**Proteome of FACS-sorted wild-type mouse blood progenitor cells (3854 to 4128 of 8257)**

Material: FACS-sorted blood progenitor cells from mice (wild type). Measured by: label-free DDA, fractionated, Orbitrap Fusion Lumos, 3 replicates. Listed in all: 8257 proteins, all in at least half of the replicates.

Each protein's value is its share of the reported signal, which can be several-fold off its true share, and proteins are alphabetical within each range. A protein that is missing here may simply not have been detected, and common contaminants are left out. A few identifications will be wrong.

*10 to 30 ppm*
{"Symbol": "2310022A10Rik", "Description": "Uncharacterized protein C19orf47 homolog"}
{"Symbol": "Abcg2", "Description": "Broad substrate specificity ATP-binding cassette transporter ABCG2"}
{"Symbol": "Acot2", "Description": "Acyl-coenzyme A thioesterase 2, mitochondrial"}
{"Symbol": "Acox3", "Description": "Peroxisomal acyl-coenzyme A oxidase 3"}
{"Symbol": "Acss2", "Description": "Acetyl-coenzyme A synthetase, cytoplasmic"}
{"Symbol": "Adgre5", "Description": "Adhesion G protein-coupled receptor E5"}
{"Symbol": "Afap1l1", "Description": "Actin filament-associated protein 1-like 1"}
{"Symbol": "Ago1", "Description": "Protein argonaute-1"}
{"Symbol": "Agpat5", "Description": "1-acyl-sn-glycerol-3-phosphate acyltransferase epsilon"}
{"Symbol": "Ahsa2", "Description": "Activator of 90 kDa heat shock protein ATPase homolog 2"}
{"Symbol": "Alkbh5", "Description": "RNA demethylase ALKBH5"}
{"Symbol": "Ammecr1l", "Description": "AMMECR1-like protein"}
{"Symbol": "Ankzf1", "Description": "tRNA endonuclease ANKZF1"}
{"Symbol": "Anxa4", "Description": "Annexin A4"}
{"Symbol": "Apob", "Description": "Apolipoprotein B-100"}
{"Symbol": "Arid4b", "Description": "AT-rich interactive domain-containing protein 4B"}
{"Symbol": "Atf2", "Description": "Cyclic AMP-dependent transcription factor ATF-2"}
{"Symbol": "Atp11b", "Description": "Phospholipid-transporting ATPase IF"}
{"Symbol": "Atxn7l3b", "Description": "Ataxin-7-like protein 3B"}
{"Symbol": "Aup1", "Description": "Lipid droplet-regulating VLDL assembly factor AUP1"}
{"Symbol": "Bckdhb", "Description": "2-oxoisovalerate dehydrogenase subunit beta, mitochondrial"}
{"Symbol": "Bcl11a", "Description": "BCL11 transcription factor A"}
{"Symbol": "Bdh1", "Description": "D-beta-hydroxybutyrate dehydrogenase, mitochondrial"}
{"Symbol": "Birc5", "Description": "Baculoviral IAP repeat-containing protein 5"}
{"Symbol": "Bmp2k", "Description": "BMP-2-inducible protein kinase"}
{"Symbol": "Brap", "Description": "BRCA1-associated protein"}
{"Symbol": "Brca1", "Description": "Breast cancer type 1 susceptibility protein homolog"}
{"Symbol": "Cabin1", "Description": "Calcineurin-binding protein cabin-1"}
{"Symbol": "Camk1d", "Description": "Calcium/calmodulin-dependent protein kinase type 1D"}
{"Symbol": "Camlg", "Description": "Guided entry of tail-anchored proteins factor CAMLG"}
{"Symbol": "Carnmt1", "Description": "Carnosine N-methyltransferase"}
{"Symbol": "Cbr4", "Description": "3-oxoacyl-[acyl-carrier-protein] reductase"}
{"Symbol": "Cbx4", "Description": "E3 SUMO-protein ligase CBX4"}
{"Symbol": "Ccdc9", "Description": "Coiled-coil domain-containing protein 9"}
{"Symbol": "Ccnl2", "Description": "Cyclin-L2"}
{"Symbol": "Cd93", "Description": "Complement component C1q receptor"}
{"Symbol": "Cdan1", "Description": "Codanin-1"}
{"Symbol": "Cdc25c", "Description": "M-phase inducer phosphatase 3"}
{"Symbol": "Cdk5rap3", "Description": "CDK5 regulatory subunit-associated protein 3"}
{"Symbol": "Cdyl", "Description": "Chromodomain Y-like protein"}
{"Symbol": "Cenpc", "Description": "Centromere protein C"}
{"Symbol": "Cenph", "Description": "Centromere protein H"}
{"Symbol": "Cep192", "Description": "Centrosomal protein 192"}
{"Symbol": "Cgas", "Description": "Cyclic GMP-AMP synthase"}
{"Symbol": "Chmp5", "Description": "Charged multivesicular body protein 5"}
{"Symbol": "Clcc1", "Description": "Chloride channel CLIC-like protein 1"}
{"Symbol": "Cnot11", "Description": "CCR4-NOT transcription complex subunit 11"}
{"Symbol": "Cnot8", "Description": "CCR4-NOT transcription complex subunit 8"}
{"Symbol": "Cnp", "Description": "2',3'-cyclic-nucleotide 3'-phosphodiesterase"}
{"Symbol": "Cog6", "Description": "Conserved oligomeric Golgi complex subunit 6"}
{"Symbol": "Coil", "Description": "Coilin"}
{"Symbol": "Comtd1", "Description": "Catechol O-methyltransferase domain-containing protein 1"}
{"Symbol": "Crtc2", "Description": "CREB-regulated transcription coactivator 2"}
{"Symbol": "Cryl1", "Description": "Lambda-crystallin homolog"}
{"Symbol": "Csf1r", "Description": "Macrophage colony-stimulating factor 1 receptor"}
{"Symbol": "Cttn", "Description": "Src substrate cortactin"}
{"Symbol": "Dad1", "Description": "Dolichyl-diphosphooligosaccharide--protein glycosyltransferase subunit DAD1"}
{"Symbol": "Dck", "Description": "Deoxycytidine kinase"}
{"Symbol": "Dctn6", "Description": "Dynactin subunit 6"}
{"Symbol": "Dda1", "Description": "DET1- and DDB1-associated protein 1"}
{"Symbol": "Ddah2", "Description": "Putative hydrolase DDAH2"}
{"Symbol": "Dhps", "Description": "Deoxyhypusine synthase"}
{"Symbol": "Dhrs7", "Description": "Dehydrogenase/reductase SDR family member 7"}
{"Symbol": "Dhx33", "Description": "ATP-dependent RNA helicase DHX33"}
{"Symbol": "Dhx57", "Description": "Putative ATP-dependent RNA helicase DHX57"}
{"Symbol": "Diaph2", "Description": "Protein diaphanous homolog 2"}
{"Symbol": "Diaph3", "Description": "Protein diaphanous homolog 3"}
{"Symbol": "Dnajc19", "Description": "Mitochondrial import inner membrane translocase subunit TIM14"}
{"Symbol": "Dok3", "Description": "Docking protein 3"}
{"Symbol": "Dph2", "Description": "2-(3-amino-3-carboxypropyl)histidine synthase subunit 2"}
{"Symbol": "Dph6", "Description": "Diphthine--ammonia ligase"}
{"Symbol": "Efr3a", "Description": "Protein EFR3 homolog A"}
{"Symbol": "Eif1a", "Description": "Eukaryotic translation initiation factor 1A"}
{"Symbol": "Ell", "Description": "RNA polymerase II elongation factor ELL"}
{"Symbol": "Emc10", "Description": "ER membrane protein complex subunit 10"}
{"Symbol": "Emc7", "Description": "Endoplasmic reticulum membrane protein complex subunit 7"}
{"Symbol": "Endog", "Description": "Endonuclease G, mitochondrial"}
{"Symbol": "Ercc2", "Description": "General transcription and DNA repair factor IIH helicase subunit XPD"}
{"Symbol": "Esyt2", "Description": "Extended synaptotagmin-2"}
{"Symbol": "Evi2b", "Description": "Protein EVI2B"}
{"Symbol": "Exog", "Description": "Nuclease EXOG, mitochondrial"}
{"Symbol": "Fam193a", "Description": "Protein FAM193A"}
{"Symbol": "Fam32a", "Description": "Protein FAM32A"}
{"Symbol": "Fbxo3", "Description": "F-box only protein 3"}
{"Symbol": "Fgfr1op2", "Description": "FGFR1 oncogene partner 2 homolog"}
{"Symbol": "Fhip2a", "Description": "FHF complex subunit HOOK interacting protein 2A"}
{"Symbol": "Fig4", "Description": "Polyphosphoinositide phosphatase"}
{"Symbol": "Fignl1", "Description": "Fidgetin-like protein 1"}
{"Symbol": "Flad1", "Description": "FAD synthase"}
{"Symbol": "Fn1", "Description": "Fibronectin"}
{"Symbol": "Fnta", "Description": "Protein farnesyltransferase/geranylgeranyltransferase type-1 subunit alpha"}
{"Symbol": "Frmd8", "Description": "FERM domain-containing protein 8"}
{"Symbol": "Gabpb1", "Description": "GA-binding protein subunit beta-1"}
{"Symbol": "Galm", "Description": "Galactose mutarotase"}
{"Symbol": "Gcsh", "Description": "Glycine cleavage system H protein, mitochondrial"}
{"Symbol": "Gfi1", "Description": "Zinc finger protein Gfi-1"}
{"Symbol": "Gins1", "Description": "DNA replication complex GINS protein PSF1"}
{"Symbol": "Gla", "Description": "Alpha-galactosidase A"}
{"Symbol": "Gnas", "Description": "Guanine nucleotide-binding protein G(s) subunit alpha isoforms short"}
{"Symbol": "Gpalpp1", "Description": "GPALPP motifs-containing protein 1"}
{"Symbol": "Gpatch4", "Description": "G patch domain-containing protein 4"}
{"Symbol": "Gpc1", "Description": "Glypican-1"}
{"Symbol": "Gstm5", "Description": "Glutathione S-transferase Mu 5"}
{"Symbol": "Gtf2a2", "Description": "Transcription initiation factor IIA subunit 2"}
{"Symbol": "Gvin3", "Description": "Interferon-induced very large GTPase 1"}
{"Symbol": "H1f10", "Description": "H1 histone family, member X"}
{"Symbol": "Hagh", "Description": "Hydroxyacylglutathione hydrolase, mitochondrial"}
{"Symbol": "Hccs", "Description": "Holocytochrome c-type synthase"}
{"Symbol": "Hectd3", "Description": "E3 ubiquitin-protein ligase HECTD3"}
{"Symbol": "Hip1", "Description": "Huntingtin-interacting protein 1"}
{"Symbol": "Hps3", "Description": "BLOC-2 complex member HPS3"}
{"Symbol": "Hscb", "Description": "Iron-sulfur cluster co-chaperone protein HscB"}
{"Symbol": "Hsdl1", "Description": "Inactive hydroxysteroid dehydrogenase-like protein 1"}
{"Symbol": "Iah1", "Description": "Isoamyl acetate-hydrolyzing esterase 1 homolog"}
{"Symbol": "Ilvbl", "Description": "2-hydroxyacyl-CoA lyase 2"}
{"Symbol": "Imp3", "Description": "U3 small nucleolar ribonucleoprotein protein IMP3"}
{"Symbol": "Irag2", "Description": "Inositol 1,4,5-triphosphate receptor associated 2"}
{"Symbol": "Isca2", "Description": "Iron-sulfur cluster assembly 2 homolog, mitochondrial"}
{"Symbol": "Itpr3", "Description": "Inositol 1,4,5-trisphosphate-gated calcium channel ITPR3"}
{"Symbol": "Kat6a", "Description": "Histone acetyltransferase KAT6A"}
{"Symbol": "Kctd1", "Description": "BTB/POZ domain-containing protein KCTD1"}
{"Symbol": "Kdm5a", "Description": "Lysine-specific demethylase 5A"}
{"Symbol": "Kmt2a", "Description": "Histone-lysine N-methyltransferase 2A"}
{"Symbol": "L3mbtl3", "Description": "Lethal(3)malignant brain tumor-like protein 3"}
{"Symbol": "Lnpk", "Description": "Endoplasmic reticulum junction formation protein lunapark"}
{"Symbol": "Lrrc41", "Description": "Leucine-rich repeat-containing protein 41"}
{"Symbol": "Lrrfip2", "Description": "Leucine-rich repeat flightless-interacting protein 2"}
{"Symbol": "Ltf", "Description": "Lactotransferrin"}
{"Symbol": "Ly9", "Description": "T-lymphocyte surface antigen Ly-9"}
{"Symbol": "Map2k6", "Description": "Dual specificity mitogen-activated protein kinase kinase 6"}
{"Symbol": "Map3k4", "Description": "Mitogen-activated protein kinase kinase kinase 4"}
{"Symbol": "Map3k5", "Description": "Mitogen-activated protein kinase kinase kinase 5"}
{"Symbol": "Mapkapk5", "Description": "MAP kinase-activated protein kinase 5"}
{"Symbol": "Mbp", "Description": "Myelin basic protein"}
{"Symbol": "Mbtd1", "Description": "MBT domain-containing protein 1"}
{"Symbol": "Mcm10", "Description": "Protein MCM10 homolog"}
{"Symbol": "Meaf6", "Description": "Chromatin modification-related protein MEAF6"}
{"Symbol": "Med16", "Description": "Mediator of RNA polymerase II transcription subunit 16"}
{"Symbol": "Melk", "Description": "Maternal embryonic leucine zipper kinase"}
{"Symbol": "Mff", "Description": "Mitochondrial fission factor"}
{"Symbol": "Mfn2", "Description": "Mitofusin-2"}
{"Symbol": "Mgat2", "Description": "Alpha-1,6-mannosyl-glycoprotein 2-beta-N-acetylglucosaminyltransferase"}
{"Symbol": "Mgl2", "Description": "Macrophage galactose N-acetyl-galactosamine specific lectin 2"}
{"Symbol": "Mllt10", "Description": "Protein AF-10"}
{"Symbol": "Mob2", "Description": "MOB kinase activator 2"}
{"Symbol": "Mon2", "Description": "Protein MON2 homolog"}
{"Symbol": "Mphosph6", "Description": "M-phase phosphoprotein 6"}
{"Symbol": "Mrpl58", "Description": "Large ribosomal subunit protein mL62"}
{"Symbol": "Mrps17", "Description": "Small ribosomal subunit protein uS17m"}
{"Symbol": "Mrps28", "Description": "Small ribosomal subunit protein bS1m"}
{"Symbol": "Mtfr1l", "Description": "Mitochondrial fission regulator 1-like"}
{"Symbol": "Mtif2", "Description": "Translation initiation factor IF-2, mitochondrial"}
{"Symbol": "Mtmr12", "Description": "Myotubularin-related protein 12"}
{"Symbol": "Mtnd4", "Description": "NADH-ubiquinone oxidoreductase chain 4"}
{"Symbol": "Naa30", "Description": "N-alpha-acetyltransferase 30"}
{"Symbol": "Naip2", "Description": "Baculoviral IAP repeat-containing protein 1b"}
{"Symbol": "Nav1", "Description": "Neuron navigator 1"}
{"Symbol": "Ncoa6", "Description": "Nuclear receptor coactivator 6"}
{"Symbol": "Ncstn", "Description": "Nicastrin"}
{"Symbol": "Nek1", "Description": "Serine/threonine-protein kinase Nek1"}
{"Symbol": "Nelfe", "Description": "Negative elongation factor E"}
{"Symbol": "Nfatc1", "Description": "Nuclear factor of activated T-cells, cytoplasmic 1"}
{"Symbol": "Niban2", "Description": "Protein Niban 2"}
{"Symbol": "Nr3c1", "Description": "Glucocorticoid receptor"}
{"Symbol": "Nsd3", "Description": "Histone-lysine N-methyltransferase NSD3"}
{"Symbol": "Nsl1", "Description": "Kinetochore-associated protein NSL1 homolog"}
{"Symbol": "Nsmce4a", "Description": "Non-structural maintenance of chromosomes element 4"}
{"Symbol": "Ntmt1", "Description": "N-terminal Xaa-Pro-Lys N-methyltransferase 1"}
{"Symbol": "Nuf2", "Description": "Kinetochore protein Nuf2"}
{"Symbol": "Nusap1", "Description": "Nucleolar and spindle-associated protein 1"}
{"Symbol": "Osbpl1a", "Description": "Oxysterol-binding protein-related protein 1"}
{"Symbol": "Oxnad1", "Description": "Oxidoreductase NAD-binding domain-containing protein 1"}
{"Symbol": "Paip2", "Description": "Polyadenylate-binding protein-interacting protein 2"}
{"Symbol": "Pde2a", "Description": "cGMP-dependent 3',5'-cyclic phosphodiesterase"}
{"Symbol": "Pecam1", "Description": "Platelet endothelial cell adhesion molecule"}
{"Symbol": "Pecr", "Description": "Peroxisomal trans-2-enoyl-CoA reductase"}
{"Symbol": "Pias4", "Description": "E3 SUMO-protein ligase PIAS4"}
{"Symbol": "Pip4k2c", "Description": "Phosphatidylinositol 5-phosphate 4-kinase type-2 gamma"}
{"Symbol": "Pip5k1a", "Description": "Phosphatidylinositol 4-phosphate 5-kinase type-1 alpha"}
{"Symbol": "Plekhf2", "Description": "Pleckstrin homology domain-containing family F member 2"}
{"Symbol": "Plgrkt", "Description": "Plasminogen receptor (KT)"}
{"Symbol": "Poglut1", "Description": "Protein O-glucosyltransferase 1"}
{"Symbol": "Pon2", "Description": "Serum paraoxonase/arylesterase 2"}
{"Symbol": "Ppox", "Description": "Protoporphyrinogen oxidase"}
{"Symbol": "Ppp2r5c", "Description": "Serine/threonine-protein phosphatase 2A 56 kDa regulatory subunit gamma isoform"}
{"Symbol": "Prkrip1", "Description": "PRKR-interacting protein 1"}
{"Symbol": "Prmt9", "Description": "Protein arginine N-methyltransferase 9"}
{"Symbol": "Ptpra", "Description": "Receptor-type tyrosine-protein phosphatase alpha"}
{"Symbol": "Rabep1", "Description": "Rab GTPase-binding effector protein 1"}
{"Symbol": "Rad23a", "Description": "UV excision repair protein RAD23 homolog A"}
{"Symbol": "Rai14", "Description": "Ankycorbin"}
{"Symbol": "Rasal2", "Description": "RAS protein activator like 2"}
{"Symbol": "Rbks", "Description": "Ribokinase"}
{"Symbol": "Recql5", "Description": "ATP-dependent DNA helicase Q5"}
{"Symbol": "Resf1", "Description": "Retroelement silencing factor 1"}
{"Symbol": "Rgs19", "Description": "Regulator of G-protein signaling 19"}
{"Symbol": "Rida", "Description": "2-iminobutanoate/2-iminopropanoate deaminase"}
{"Symbol": "Ripor2", "Description": "Rho family-interacting cell polarization regulator 2"}
{"Symbol": "Rnf31", "Description": "E3 ubiquitin-protein ligase RNF31"}
{"Symbol": "Rps6kb1", "Description": "Ribosomal protein S6 kinase beta-1"}
{"Symbol": "Rrp15", "Description": "RRP15-like protein"}
{"Symbol": "Rsbn1", "Description": "Lysine-specific demethylase 9"}
{"Symbol": "Rsbn1l", "Description": "Round spermatid basic protein 1-like"}
{"Symbol": "Rsl24d1", "Description": "Probable ribosome biogenesis protein RLP24"}
{"Symbol": "Rsrc1", "Description": "Serine/Arginine-related protein 53"}
{"Symbol": "Rxrb", "Description": "Retinoic acid receptor RXR-beta"}
{"Symbol": "Scnm1", "Description": "Sodium channel modifier 1"}
{"Symbol": "Sdf4", "Description": "45 kDa calcium-binding protein"}
{"Symbol": "Sdhaf2", "Description": "Succinate dehydrogenase assembly factor 2, mitochondrial"}
{"Symbol": "Senp6", "Description": "Sentrin-specific protease 6"}
{"Symbol": "Sfswap", "Description": "Splicing factor, suppressor of white-apricot homolog"}
{"Symbol": "Sh2b1", "Description": "SH2B adapter protein 1"}
{"Symbol": "Sh3pxd2b", "Description": "SH3 and PX domain-containing protein 2B"}
{"Symbol": "Shoc2", "Description": "Leucine-rich repeat protein SHOC-2"}
{"Symbol": "Sike1", "Description": "Suppressor of IKBKE 1"}
{"Symbol": "Skap2", "Description": "Src kinase-associated phosphoprotein 2"}
{"Symbol": "Slc25a20", "Description": "Mitochondrial carnitine/acylcarnitine carrier protein"}
{"Symbol": "Slc7a1", "Description": "High affinity cationic amino acid transporter 1"}
{"Symbol": "Smad4", "Description": "Mothers against decapentaplegic homolog 4"}
{"Symbol": "Smg8", "Description": "Nonsense-mediated mRNA decay factor SMG8"}
{"Symbol": "Snip1", "Description": "Smad nuclear-interacting protein 1"}
{"Symbol": "Snx17", "Description": "Sorting nexin-17"}
{"Symbol": "Sp3", "Description": "Transcription factor Sp3"}
{"Symbol": "Spc25", "Description": "Kinetochore protein Spc25"}
{"Symbol": "Spg21", "Description": "Maspardin"}
{"Symbol": "Spin1", "Description": "Spindlin-1"}
{"Symbol": "Stambp", "Description": "STAM-binding protein"}
{"Symbol": "Stat2", "Description": "Signal transducer and activator of transcription 2"}
{"Symbol": "Steap3", "Description": "Metalloreductase STEAP3"}
{"Symbol": "Stk3", "Description": "Serine/threonine-protein kinase 3"}
{"Symbol": "Stx17", "Description": "Syntaxin-17"}
{"Symbol": "Taf5l", "Description": "TAF5-like RNA polymerase II p300/CBP-associated factor-associated factor 65 kDa subunit 5L"}
{"Symbol": "Taf7", "Description": "Transcription initiation factor TFIID subunit 7"}
{"Symbol": "Tarbp2", "Description": "RISC-loading complex subunit TARBP2"}
{"Symbol": "Tatdn1", "Description": "Deoxyribonuclease TATDN1"}
{"Symbol": "Tbc1d4", "Description": "TBC1 domain family member 4"}
{"Symbol": "Tdp2", "Description": "Tyrosyl-DNA phosphodiesterase 2"}
{"Symbol": "Thbs1", "Description": "Thrombospondin-1"}
{"Symbol": "Tigar", "Description": "Fructose-2,6-bisphosphatase TIGAR"}
{"Symbol": "Timm10b", "Description": "Mitochondrial import inner membrane translocase subunit Tim10 B"}
{"Symbol": "Timm17b", "Description": "Mitochondrial import inner membrane translocase subunit Tim17-B"}
{"Symbol": "Timm23", "Description": "Mitochondrial import inner membrane translocase subunit Tim23"}
{"Symbol": "Tjp2", "Description": "Tight junction protein 2"}
{"Symbol": "Tln2", "Description": "Talin-2"}
{"Symbol": "Tmem11", "Description": "Transmembrane protein 11, mitochondrial"}
{"Symbol": "Tmem115", "Description": "Transmembrane protein 115"}
{"Symbol": "Tmem209", "Description": "Transmembrane protein 209"}
{"Symbol": "Tollip", "Description": "Toll-interacting protein"}
{"Symbol": "Tor1a", "Description": "Torsin-1A"}
{"Symbol": "Trappc3", "Description": "Trafficking protein particle complex subunit 3"}
{"Symbol": "Triap1", "Description": "TP53-regulated inhibitor of apoptosis 1"}
{"Symbol": "Tsc1", "Description": "Hamartin"}
{"Symbol": "Ttc38", "Description": "Tetratricopeptide repeat protein 38"}
{"Symbol": "Txnl4a", "Description": "Thioredoxin-like protein 4A"}
{"Symbol": "Unc119", "Description": "Protein unc-119 homolog A"}
{"Symbol": "Uqcc2", "Description": "Ubiquinol-cytochrome c reductase complex assembly factor 2"}
{"Symbol": "Urb2", "Description": "URB2 ribosome biogenesis 2 homolog (S. cerevisiae)"}
{"Symbol": "Usf1", "Description": "Upstream stimulatory factor 1"}
{"Symbol": "Usp11", "Description": "Ubiquitin carboxyl-terminal hydrolase 11"}
{"Symbol": "Usp16", "Description": "Ubiquitin carboxyl-terminal hydrolase 16"}
{"Symbol": "Usp28", "Description": "Ubiquitin carboxyl-terminal hydrolase 28"}
{"Symbol": "Vamp5", "Description": "Vesicle-associated membrane protein 5"}
{"Symbol": "Vps26c", "Description": "Vacuolar protein sorting-associated protein 26C"}
{"Symbol": "Wdr45b", "Description": "WD repeat domain phosphoinositide-interacting protein 3"}
{"Symbol": "Wdr90", "Description": "WD repeat-containing protein 90"}
{"Symbol": "Wee1", "Description": "Wee1-like protein kinase"}
{"Symbol": "Wipi2", "Description": "WD repeat domain phosphoinositide-interacting protein 2"}
{"Symbol": "Yju2", "Description": "Splicing factor YJU2"}
{"Symbol": "Zbed3", "Description": "Zinc finger BED domain-containing protein 3"}
{"Symbol": "Zfc3h1", "Description": "Zinc finger, C3H1-type containing"}
{"Symbol": "Zfp384", "Description": "Zinc finger protein 384"}
{"Symbol": "Zfp644", "Description": "Zinc finger protein 644"}
{"Symbol": "Znf143", "Description": "Zinc finger protein 143"}
{"Symbol": "Znf787", "Description": "Zinc finger protein 787"}
{"Symbol": "Znfx1", "Description": "NFX1-type zinc finger-containing protein 1"}